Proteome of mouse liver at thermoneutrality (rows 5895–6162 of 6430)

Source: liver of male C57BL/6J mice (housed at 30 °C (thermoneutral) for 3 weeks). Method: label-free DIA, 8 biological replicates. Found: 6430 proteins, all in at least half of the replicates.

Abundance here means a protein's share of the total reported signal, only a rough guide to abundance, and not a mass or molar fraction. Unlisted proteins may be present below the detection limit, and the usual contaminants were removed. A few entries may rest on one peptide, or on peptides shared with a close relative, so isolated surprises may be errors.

5895. Usp34 Ubiquitin carboxyl-terminal hydrolase 34  1.7 ppm, detected in 5 of 8
5896. Mpp7 MAGUK p55 subfamily member 7  1.7 ppm
5897. Exog Nuclease EXOG, mitochondrial  1.7 ppm, detected in 5 of 8
5898. Smad4 Mothers against decapentaplegic homolog 4  1.7 ppm, detected in 7 of 8
5899. Srd5a3 Polyprenal reductase  1.7 ppm, detected in 7 of 8
5900. Col5a2 Collagen alpha-2(V) chain  1.7 ppm, detected in 6 of 8
5901. Casc3 Protein CASC3  1.7 ppm
5902. Prox2 Prospero homeobox protein 2  1.7 ppm, detected in 6 of 8
5903. Hmgcr 3-hydroxy-3-methylglutaryl-coenzyme A reductase  1.7 ppm
5904. Rbm12b1 RNA-binding protein 12B-A  1.7 ppm
5905. Golt1a Vesicle transport protein GOT1A  1.7 ppm, detected in 7 of 8
5906. Slc25a40 Mitochondrial glutathione transporter SLC25A40  1.7 ppm
5907. Tgtp2/Tgtp1 T-cell-specific guanine nucleotide triphosphate-binding protein 2  1.7 ppm, detected in 6 of 8
5908. Med15 Mediator of RNA polymerase II transcription subunit 15  1.7 ppm, detected in 7 of 8
5909. Kalrn Kalirin  1.7 ppm
5910. Arb2a Cotranscriptional regulator ARB2A  1.7 ppm, detected in 4 of 8
5911. Sap130 Histone deacetylase complex subunit SAP130  1.7 ppm
5912. Cwc25 Pre-mRNA-splicing factor CWC25 homolog  1.7 ppm
5913. Prnp Major prion protein  1.7 ppm, detected in 6 of 8
5914. Pld1 Phospholipase D1  1.7 ppm
5915. Smg1 Serine/threonine-protein kinase SMG1  1.7 ppm, detected in 7 of 8
5916. Lysmd3 LysM and putative peptidoglycan-binding domain-containing protein 3  1.6 ppm
5917. Ankrd27 Ankyrin repeat domain-containing protein 27  1.6 ppm
5918. Poglut2 Protein O-glucosyltransferase 2  1.6 ppm
5919. Mettl2 tRNA N(3)-cytidine methyltransferase METTL2  1.6 ppm
5920. Tspan7 Tetraspanin-7  1.6 ppm
5921. Cgrrf1 Cell growth regulator with RING finger domain protein 1  1.6 ppm
5922. Ttc33 Tetratricopeptide repeat protein 33  1.6 ppm
5923. Mfsd1 Lysosomal dipeptide transporter MFSD1  1.6 ppm
5924. Adgre1 Adhesion G protein-coupled receptor E1  1.6 ppm, detected in 7 of 8
5925. Kifbp KIF-binding protein  1.6 ppm, detected in 5 of 8
5926. H2-Eb1 H-2 class II histocompatibility antigen, E-S beta chain  1.6 ppm, detected in 6 of 8
5927. Wbp4 WW domain-binding protein 4  1.6 ppm, detected in 5 of 8
5928. Col4a3 Collagen alpha-3(IV) chain  1.6 ppm, detected in 7 of 8
5929. Rp1 Oxygen-regulated protein 1  1.6 ppm
5930. Lama5 Laminin subunit alpha-5  1.6 ppm
5931. Las1l Ribosomal biogenesis protein LAS1L  1.6 ppm
5932. Adgrg3 Adhesion G protein-coupled receptor G3  1.6 ppm, detected in 6 of 8
5933. Tpst2 Protein-tyrosine sulfotransferase 2  1.6 ppm, detected in 6 of 8
5934. Pold1 DNA polymerase delta catalytic subunit  1.6 ppm
5935. Zgpat Zinc finger CCCH-type with G patch domain-containing protein  1.6 ppm
5936. Dapk2 Death-associated protein kinase 2  1.6 ppm
5937. Tmem175 Endosomal/lysosomal proton channel TMEM175  1.6 ppm, detected in 7 of 8
5938. Nob1 RNA-binding protein NOB1  1.6 ppm
5939. Trappc6b Trafficking protein particle complex subunit 6B  1.6 ppm, detected in 7 of 8
5940. Rbm34 RNA-binding protein 34  1.6 ppm, detected in 7 of 8
5941. Furin Furin  1.6 ppm, detected in 5 of 8
5942. Tspan14 Tetraspanin-14  1.6 ppm, detected in 7 of 8
5943. Atg4a Cysteine protease ATG4A  1.6 ppm
5944. Armh3 Armadillo-like helical domain-containing protein 3  1.6 ppm, detected in 5 of 8
5945. St6galnac1 Alpha-N-acetylgalactosaminide alpha-2,6-sialyltransferase 1  1.6 ppm
5946. Carmil1 F-actin-uncapping protein LRRC16A  1.6 ppm
5947. Gbp1 Guanylate-binding protein 1  1.5 ppm, detected in 5 of 8
5948. Ttpal Alpha-tocopherol transfer protein-like  1.5 ppm
5949. Pkp4 Plakophilin-4  1.5 ppm
5950. Yod1 Ubiquitin thioesterase OTU1  1.5 ppm, detected in 7 of 8
5951. Gga3 ADP-ribosylation factor-binding protein GGA3  1.5 ppm, detected in 7 of 8
5952. Slc35d2 Nucleotide sugar transporter SLC35D2  1.5 ppm, detected in 7 of 8
5953. Osgepl1 tRNA N6-adenosine threonylcarbamoyltransferase, mitochondrial  1.5 ppm
5954. Ift20 Intraflagellar transport protein 20 homolog  1.5 ppm
5955. Inpp4a Inositol polyphosphate-4-phosphatase type I A  1.5 ppm
5956. Dapk1 Death-associated protein kinase 1  1.5 ppm, detected in 6 of 8
5957. Pla2g12a Group XIIA secretory phospholipase A2  1.5 ppm, detected in 7 of 8
5958. Cacna2d1 Voltage-dependent calcium channel subunit alpha-2/delta-1  1.5 ppm
5959. Trappc9 Trafficking protein particle complex subunit 9  1.5 ppm, detected in 7 of 8
5960. Thoc7 THO complex subunit 7 homolog  1.5 ppm
5961. Med21 Mediator of RNA polymerase II transcription subunit 21  1.5 ppm, detected in 6 of 8
5962. Map3k4 Mitogen-activated protein kinase kinase kinase 4  1.5 ppm, detected in 7 of 8
5963. Sike1 Suppressor of IKBKE 1  1.5 ppm, detected in 7 of 8
5964. Ypel5 Protein yippee-like 5  1.5 ppm, detected in 7 of 8
5965. Ctdspl2 CTD small phosphatase-like protein 2  1.5 ppm, detected in 7 of 8
5966. Btnl10 Butyrophilin-like protein 10  1.5 ppm, detected in 4 of 8
5967. Satb1 DNA-binding protein SATB1  1.5 ppm, detected in 6 of 8
5968. Skap2 Src kinase-associated phosphoprotein 2  1.5 ppm, detected in 7 of 8
5969. Rbm28 RNA-binding protein 28  1.5 ppm
5970. Ercc3 General transcription and DNA repair factor IIH helicase/translocase subunit XPB  1.5 ppm, detected in 4 of 8
5971. Mettl15 12S rRNA N(4)-cytidine methyltransferase METTL15  1.5 ppm
5972. H2ac15 Histone H2A type 1-K  1.5 ppm
5973. Ric1 Guanine nucleotide exchange factor subunit RIC1  1.5 ppm, detected in 7 of 8
5974. Ubr7 Putative E3 ubiquitin-protein ligase UBR7  1.5 ppm, detected in 6 of 8
5975. Kctd21 BTB/POZ domain-containing protein KCTD21  1.4 ppm, detected in 4 of 8
5976. Ppp1r14b Protein phosphatase 1 regulatory subunit 14B  1.4 ppm, detected in 7 of 8
5977. Epb41l3 Band 4.1-like protein 3  1.4 ppm, detected in 7 of 8
5978. Plp2 Proteolipid protein 2  1.4 ppm
5979. Wwp1 NEDD4-like E3 ubiquitin-protein ligase WWP1  1.4 ppm, detected in 7 of 8
5980. Mkrn1 E3 ubiquitin-protein ligase makorin-1  1.4 ppm
5981. Edem2 ER degradation-enhancing alpha-mannosidase-like protein 2  1.4 ppm, detected in 6 of 8
5982. Gltp Glycolipid transfer protein  1.4 ppm
5983. Dab2ip/Rasal3 Disabled homolog 2-interacting protein  1.4 ppm
5984. Plin4 Perilipin-4  1.4 ppm, detected in 5 of 8
5985. Tmcc3 Transmembrane and coiled-coil domain protein 3  1.4 ppm, detected in 4 of 8
5986. Knop1 Lysine-rich nucleolar protein 1  1.4 ppm, detected in 6 of 8
5987. Churc1 Protein Churchill  1.4 ppm, detected in 7 of 8
5988. Mospd1 Motile sperm domain-containing protein 1  1.4 ppm, detected in 5 of 8
5989. Slc4a7 Sodium bicarbonate cotransporter 3  1.4 ppm
5990. Fkbpl FK506-binding protein-like  1.4 ppm
5991. Selenow Selenoprotein W  1.4 ppm, detected in 7 of 8
5992. Fv4 Retrovirus-related Env polyprotein from Fv-4 locus  1.4 ppm, detected in 6 of 8
5993. Taf4b Transcription initiation factor TFIID subunit 4B  1.4 ppm, detected in 7 of 8
5994. Sde2 Splicing regulator SDE2  1.4 ppm
5995. Morf4l2 Mortality factor 4-like protein 2  1.4 ppm, detected in 7 of 8
5996. Riox1 Ribosomal oxygenase 1  1.4 ppm, detected in 7 of 8
5997. Gba2 Non-lysosomal glucosylceramidase  1.4 ppm
5998. Pias1 E3 SUMO-protein ligase PIAS1  1.4 ppm, detected in 6 of 8
5999. Cuedc1/Dedd CUE domain-containing protein 1  1.4 ppm, detected in 7 of 8
6000. Avpr1a Vasopressin V1a receptor  1.4 ppm, detected in 7 of 8
6001. Pip5k1a Phosphatidylinositol 4-phosphate 5-kinase type-1 alpha  1.4 ppm, detected in 4 of 8
6002. Dus2 tRNA-dihydrouridine(20) synthase [NAD(P)+]-like  1.4 ppm, detected in 6 of 8
6003. Crym Ketimine reductase mu-crystallin  1.4 ppm, detected in 5 of 8
6004. Fntb Protein farnesyltransferase subunit beta  1.4 ppm
6005. Ctbp2 C-terminal-binding protein 2  1.4 ppm, detected in 7 of 8
6006. Utp6 U3 small nucleolar RNA-associated protein 6 homolog  1.4 ppm, detected in 7 of 8
6007. Rpp40 Ribonuclease P protein subunit p40  1.4 ppm
6008. Pdss1 All trans-polyprenyl-diphosphate synthase PDSS1  1.4 ppm, detected in 6 of 8
6009. Trim33 E3 ubiquitin-protein ligase TRIM33  1.4 ppm, detected in 5 of 8
6010. Ccm2 Cerebral cavernous malformations protein 2 homolog  1.3 ppm
6011. Thap11 THAP domain-containing protein 11  1.3 ppm, detected in 7 of 8
6012. Usp48 Ubiquitin carboxyl-terminal hydrolase 48  1.3 ppm, detected in 5 of 8
6013. Prkce Protein kinase C epsilon type  1.3 ppm, detected in 4 of 8
6014. Specc1 Cytospin-B  1.3 ppm, detected in 4 of 8
6015. Prepl Prolyl endopeptidase-like  1.3 ppm
6016. Trim47 E3 ubiquitin-protein ligase TRIM47  1.3 ppm, detected in 7 of 8
6017. Sft2d3 Vesicle transport protein SFT2C  1.3 ppm, detected in 6 of 8
6018. Hemk2 Methyltransferase HEMK2  1.3 ppm
6019. Emcn Endomucin  1.3 ppm, detected in 6 of 8
6020. Vps54 Vacuolar protein sorting-associated protein 54  1.3 ppm, detected in 5 of 8
6021. Ntm Neurotrimin  1.3 ppm
6022. P01660 Ig kappa chain V-III region PC 3741/TEPC 111  1.3 ppm, detected in 4 of 8
6023. Fbxo30 F-box only protein 30  1.3 ppm, detected in 7 of 8
6024. Ttc17 Tetratricopeptide repeat protein 17  1.3 ppm
6025. Cntln Centlein  1.3 ppm, detected in 7 of 8
6026. Nosip Nitric oxide synthase-interacting protein  1.3 ppm
6027. Cyba Cytochrome b-245 light chain  1.3 ppm, detected in 6 of 8
6028. Plcg2 1-phosphatidylinositol 4,5-bisphosphate phosphodiesterase gamma-2  1.3 ppm
6029. Foxa1/Foxa3 Hepatocyte nuclear factor 3-alpha  1.3 ppm, detected in 6 of 8
6030. Sirt1 NAD-dependent protein deacetylase sirtuin-1  1.3 ppm
6031. Atg4c Cysteine protease ATG4C  1.3 ppm
6032. Mbd1 Methyl-CpG-binding domain protein 1  1.3 ppm, detected in 6 of 8
6033. Nol6 Nucleolar protein 6  1.3 ppm, detected in 7 of 8
6034. Adam9 Disintegrin and metalloproteinase domain-containing protein 9  1.3 ppm
6035. Tcp11l2 T-complex protein 11-like protein 2  1.3 ppm, detected in 6 of 8
6036. Mtrf1 Peptide chain release factor 1, mitochondrial  1.3 ppm, detected in 4 of 8
6037. Ltbp4 Latent-transforming growth factor beta-binding protein 4  1.3 ppm, detected in 7 of 8
6038. Herpud2 Homocysteine-responsive endoplasmic reticulum-resident ubiquitin-like domain member 2 protein  1.3 ppm
6039. Elovl3 Very long chain fatty acid elongase 3  1.3 ppm, detected in 5 of 8
6040. Ace Angiotensin-converting enzyme  1.3 ppm
6041. Ehbp1 EH domain-binding protein 1  1.3 ppm
6042. Tmem41a Transmembrane protein 41A  1.3 ppm, detected in 6 of 8
6043. Bod1l Biorientation of chromosomes in cell division protein 1-like 1  1.3 ppm
6044. Usp6nl USP6 N-terminal-like protein  1.3 ppm
6045. Dcp1a mRNA-decapping enzyme 1A  1.3 ppm
6046. Tanc1 Protein TANC1  1.3 ppm, detected in 6 of 8
6047. Fam20a Pseudokinase FAM20A  1.3 ppm, detected in 5 of 8
6048. Vsir V-type immunoglobulin domain-containing suppressor of T-cell activation  1.3 ppm, detected in 7 of 8
6049. Afg2b ATPase family gene 2 protein homolog B  1.3 ppm, detected in 6 of 8
6050. Smim11 Small integral membrane protein 11  1.3 ppm, detected in 7 of 8
6051. Abcd4 Lysosomal cobalamin transporter ABCD4  1.2 ppm
6052. Senp7 Sentrin-specific protease 7  1.2 ppm, detected in 7 of 8
6053. Chn2 Beta-chimaerin  1.2 ppm, detected in 7 of 8
6054. Ahdc1 Transcription factor Gibbin  1.2 ppm, detected in 4 of 8
6055. Morc3 MORC family CW-type zinc finger protein 3  1.2 ppm, detected in 5 of 8
6056. Serpina11 Serpin A11  1.2 ppm
6057. Prkg1 cGMP-dependent protein kinase 1  1.2 ppm
6058. Twnk Twinkle mtDNA helicase  1.2 ppm
6059. Xkr5 XK-related protein 5  1.2 ppm
6060. Timm17a Mitochondrial import inner membrane translocase subunit Tim17-A  1.2 ppm, detected in 7 of 8
6061. Basp1 Brain acid soluble protein 1  1.2 ppm
6062. Fig4 Polyphosphoinositide phosphatase  1.2 ppm
6063. Sh3bp2 SH3 domain-binding protein 2  1.2 ppm, detected in 6 of 8
6064. Dolk Dolichol kinase  1.2 ppm, detected in 4 of 8
6065. Pou2f1 POU domain, class 2, transcription factor 1  1.2 ppm, detected in 7 of 8
6066. Map3k7 Mitogen-activated protein kinase kinase kinase 7  1.2 ppm, detected in 7 of 8
6067. Rchy1 RING finger and CHY zinc finger domain-containing protein 1  1.2 ppm
6068. Pacs1 Phosphofurin acidic cluster sorting protein 1  1.2 ppm, detected in 6 of 8
6069. Ube2e3 Ubiquitin-conjugating enzyme E2 E3  1.2 ppm
6070. Esrra Steroid hormone receptor ERR1  1.2 ppm, detected in 7 of 8
6071. Slfn5 Schlafen family member 5  1.2 ppm
6072. Dcaf5 DDB1- and CUL4-associated factor 5  1.2 ppm
6073. Gkap1 G kinase-anchoring protein 1  1.2 ppm
6074. Lrch3 DISP complex protein LRCH3  1.2 ppm
6075. Gxylt1 Glucoside xylosyltransferase 1  1.2 ppm, detected in 7 of 8
6076. Tmem134 Transmembrane protein 134  1.2 ppm, detected in 6 of 8
6077. Cactin Splicing factor Cactin  1.2 ppm, detected in 5 of 8
6078. Smim14 Small integral membrane protein 14  1.2 ppm
6079. Coq10b Coenzyme Q-binding protein COQ10 homolog B, mitochondrial  1.2 ppm
6080. Mindy2 Ubiquitin carboxyl-terminal hydrolase MINDY-2  1.2 ppm, detected in 7 of 8
6081. Cebpzos Protein CEBPZOS  1.2 ppm, detected in 7 of 8
6082. Wipi1 WD repeat domain phosphoinositide-interacting protein 1  1.2 ppm, detected in 7 of 8
6083. Akap8l A-kinase anchor protein 8-like  1.2 ppm
6084. Kif3b Kinesin-like protein KIF3B  1.2 ppm, detected in 7 of 8
6085. Fhip1b FHF complex subunit HOOK-interacting protein 1B  1.2 ppm
6086. Fndc3b Fibronectin type III domain-containing protein 3B  1.2 ppm
6087. Irf5 Interferon regulatory factor 5  1.2 ppm, detected in 7 of 8
6088. Septin6 Septin-6  1.2 ppm
6089. Ccdc97 Coiled-coil domain-containing protein 97  1.2 ppm
6090. Ntmt1 N-terminal Xaa-Pro-Lys N-methyltransferase 1  1.2 ppm, detected in 7 of 8
6091. Cldn12 Claudin-12  1.2 ppm, detected in 4 of 8
6092. Plcd1 1-phosphatidylinositol 4,5-bisphosphate phosphodiesterase delta-1  1.1 ppm, detected in 6 of 8
6093. Plek Pleckstrin  1.1 ppm
6094. Arhgap25 Rho GTPase-activating protein 25  1.1 ppm, detected in 6 of 8
6095. Lect2 Leukocyte cell-derived chemotaxin-2  1.1 ppm, detected in 6 of 8
6096. Trmt61a tRNA (adenine(58)-N(1))-methyltransferase catalytic subunit TRMT61A  1.1 ppm
6097. Rpain RPA-interacting protein  1.1 ppm, detected in 5 of 8
6098. Ring1 E3 ubiquitin-protein ligase RING1  1.1 ppm
6099. Higd1a HIG1 domain family member 1A, mitochondrial  1.1 ppm, detected in 6 of 8
6100. Ftsj1 tRNA (cytidine(32)/guanosine(34)-2'-O)-methyltransferase  1.1 ppm, detected in 7 of 8
6101. Brd7 Bromodomain-containing protein 7  1.1 ppm, detected in 6 of 8
6102. Ppfia3/Ppfia2 Liprin-alpha-3  1.1 ppm
6103. Gimap8 GTPase IMAP family member 8  1.1 ppm
6104. Rps6kc1 Ribosomal protein S6 kinase delta-1  1.1 ppm, detected in 7 of 8
6105. Gpatch11 G patch domain-containing protein 11  1.1 ppm, detected in 7 of 8
6106. Abitram Protein Abitram  1.1 ppm, detected in 5 of 8
6107. Mapkbp1 Mitogen-activated protein kinase-binding protein 1  1.1 ppm
6108. Malsu1 Mitochondrial assembly of ribosomal large subunit protein 1  1.1 ppm
6109. Iglc2/Iglc3 Ig lambda-2 chain C region  1.1 ppm, detected in 7 of 8
6110. Scarf1 Scavenger receptor class F member 1  1.1 ppm, detected in 6 of 8
6111. Ankib1 Ankyrin repeat and IBR domain-containing protein 1  1.1 ppm, detected in 6 of 8
6112. Ap4s1 AP-4 complex subunit sigma-1  1.1 ppm
6113. Cdadc1 Cytidine and dCMP deaminase domain-containing protein 1  1.1 ppm, detected in 5 of 8
6114. Pik3ca Phosphatidylinositol 4,5-bisphosphate 3-kinase catalytic subunit alpha isoform  1.1 ppm, detected in 5 of 8
6115. Mapk8 Mitogen-activated protein kinase 8  1.1 ppm, detected in 4 of 8
6116. Fam169b Protein FAM169B  1.1 ppm, detected in 5 of 8
6117. Sergef Secretion-regulating guanine nucleotide exchange factor  1.1 ppm, detected in 6 of 8
6118. Zyg11b Protein zyg-11 homolog B  1.1 ppm
6119. Fiz1 Flt3-interacting zinc finger protein 1  1.1 ppm
6120. Sparcl1 SPARC-like protein 1  1.1 ppm, detected in 7 of 8
6121. Qtrt2 Queuine tRNA-ribosyltransferase accessory subunit 2  1.1 ppm, detected in 4 of 8
6122. Tk2 Thymidine kinase 2, mitochondrial  1.1 ppm, detected in 4 of 8
6123. Epg5 Ectopic P granules protein 5 homolog  1.1 ppm, detected in 7 of 8
6124. Setx Probable helicase senataxin  1.1 ppm
6125. Trak1 Trafficking kinesin-binding protein 1  1.1 ppm, detected in 7 of 8
6126. Minpp1 Multiple inositol polyphosphate phosphatase 1  1.1 ppm, detected in 6 of 8
6127. Wdr24 GATOR2 complex protein WDR24  1.1 ppm
6128. Dpf3 Zinc finger protein DPF3  1.1 ppm, detected in 7 of 8
6129. Brat1 Integrator complex assembly factor BRAT1  1 ppm
6130. Ptprg Receptor-type tyrosine-protein phosphatase gamma  1 ppm, detected in 6 of 8
6131. Znf787 Zinc finger protein 787  1 ppm, detected in 7 of 8
6132. Rreb1 Ras-responsive element-binding protein 1  1 ppm, detected in 5 of 8
6133. Myof Myoferlin  1 ppm, detected in 7 of 8
6134. Naip5 Baculoviral IAP repeat-containing protein 1e  1 ppm
6135. Cldn2 Claudin-2  1 ppm, detected in 6 of 8
6136. Fbxo38 F-box only protein 38  1 ppm, detected in 5 of 8
6137. Mdc1 Mediator of DNA damage checkpoint protein 1  1 ppm, detected in 7 of 8
6138. Sncg Gamma-synuclein  1 ppm, detected in 5 of 8
6139. Tmem176b Transmembrane protein 176B  1 ppm
6140. Adissp Adipose-secreted signaling protein  1 ppm, detected in 4 of 8
6141. Slc39a11 Zinc transporter ZIP11  1 ppm, detected in 6 of 8
6142. Jmjd8 JmjC domain-containing protein 8  1 ppm
6143. Mon1a Vacuolar fusion protein MON1 homolog A  1 ppm, detected in 7 of 8
6144. Prmt7 Protein arginine N-methyltransferase 7  1 ppm, detected in 6 of 8
6145. Arhgef5 Rho guanine nucleotide exchange factor 5  1 ppm, detected in 7 of 8
6146. Q91WD4 UPF0415 protein C7orf25 homolog  1 ppm
6147. Hps5 BLOC-2 complex member HPS5  1 ppm
6148. Psen2 Presenilin-2  1 ppm, detected in 7 of 8
6149. Robo1 Roundabout homolog 1  1 ppm, detected in 6 of 8
6150. Wdfy2 WD repeat and FYVE domain-containing protein 2  1 ppm, detected in 7 of 8
6151. Anapc1 Anaphase-promoting complex subunit 1  1 ppm, detected in 5 of 8
6152. Klf12 Krueppel-like factor 12  0.99 ppm, detected in 4 of 8
6153. Dnaja4 DnaJ homolog subfamily A member 4  0.99 ppm, detected in 7 of 8
6154. Spp2 Secreted phosphoprotein 24  0.99 ppm, detected in 6 of 8
6155. Fam185a Protein FAM185A  0.98 ppm
6156. Khdc4 KH homology domain-containing protein 4  0.98 ppm, detected in 5 of 8
6157. Clock Circadian locomoter output cycles protein kaput  0.98 ppm
6158. Atg13 Autophagy-related protein 13  0.97 ppm
6159. Anapc2 Anaphase-promoting complex subunit 2  0.97 ppm, detected in 6 of 8
6160. Ssbp2/Ssbp3 Single-stranded DNA-binding protein 2  0.97 ppm, detected in 5 of 8
6161. Ighv3-6 Ig heavy chain V region 3-6  0.97 ppm
6162. Nedd1 Protein NEDD1  0.96 ppm, detected in 7 of 8